## Serum proteins of Hy-Line Brown laying hens kept under chronic heat stress

Serum was collected from commercial brown-egg laying hens housed under a daily cycling heat stress of 27–35 °C, during a feeding trial. The hens were kept at low or high stocking density and fed diets containing 0, 74 or 148 g/kg germinated paddy rice, a feed ingredient rich in GABA. Samples taken at the start and after 7 and 14 weeks were digested with trypsin and analysed by label-free LC-MS/MS. This page treats all of these conditions together as one serum material.

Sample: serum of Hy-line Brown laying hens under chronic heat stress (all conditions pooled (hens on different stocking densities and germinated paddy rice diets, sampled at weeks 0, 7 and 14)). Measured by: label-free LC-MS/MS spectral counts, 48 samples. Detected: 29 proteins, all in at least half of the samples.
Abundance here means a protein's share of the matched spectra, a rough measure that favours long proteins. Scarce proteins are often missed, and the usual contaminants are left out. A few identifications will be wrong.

1. A0A8V0XHB9 – Ig-like domain-containing protein | 26%
2. VTG2 – Vitellogenin-2 | 21%, seen in 43 of 48
3. ALB – Albumin | 14%
4. P20763 – Ig lambda chain C region | 5.4%, seen in 47 of 48
5. P02789 – Ovotransferrin | 4.9%, seen in 47 of 48
6. APOA1 – Apolipoprotein A-I | 4.4%
7. A0A8V0XEJ0 – Ig-like domain-containing protein | 3.7%, seen in 46 of 48
8. VTG1 – Vitellogenin-1 | 2.7%, seen in 36 of 48
9. A2ML4 – Alpha-2-macroglobulin-like protein 1 | 2.4%, seen in 43 of 48
10. A2M – Alpha-2-macroglobulin | 2.2%, seen in 42 of 48
11. A0A8V0XIA6 – Complement C3 | 2.1%, seen in 41 of 48
12. TFEW – Ovotransferrin | 1.4%, seen in 45 of 48
13. HBB – Hemoglobin subunit beta | 0.98%, seen in 40 of 48
14. HBAA – Hemoglobin subunit alpha-A | 0.94%, seen in 33 of 48
15. A0A8V0X997 – Hemopexin | 0.88%, seen in 38 of 48
16. P02659 – Apovitellenin-1 | 0.86%, seen in 34 of 48
17. PIT54 – Soluble scavenger receptor cysteine-rich domain-containing protein SSC5D | 0.85%, seen in 28 of 48
18. A0A8V0XA34 – Ig-like domain-containing protein | 0.5%, seen in 29 of 48
19. A0A8V0XAD3 – Ig-like domain-containing protein | 0.48%, seen in 35 of 48
20. A0A8V0ZVP0 – Ig-like domain-containing protein | 0.34%, seen in 25 of 48
21. A0A8V0XL71 – Ig-like domain-containing protein | 0.32%, seen in 24 of 48
22. SERPING1 – Serpin family G member 1 | 0.3%, seen in 27 of 48
23. GC – Vitamin D-binding protein | 0.29%, seen in 28 of 48
24. A0A8V0ZZH6 – Ig-like domain-containing protein | 0.29%, seen in 32 of 48
25. VTN – Vitronectin | 0.28%, seen in 30 of 48
26. ORM1 – Orosomucoid 1 (ovoglycoprotein) | 0.28%, seen in 28 of 48
27. A0A8V0XA97 – Ig-like domain-containing protein | 0.26%, seen in 24 of 48
28. A0A8V0ZZJ1 – Ig-like domain-containing protein | 0.24%, seen in 25 of 48
29. A0A8V0XDT2 – Ig-like domain-containing protein | 0.2%, seen in 24 of 48

Alongside albumin, immunoglobulins, apolipoprotein A-I and complement C3, the yolk precursors vitellogenin-1 and -2 and apovitellenin-1 rank high. These are made by the liver of laying hens under estrogen control and carried in the blood to the ovary. In chickens, serum transferrin and egg-white ovotransferrin come from the same gene, and the hemoglobin chains probably reflect some hemolysis during clotting.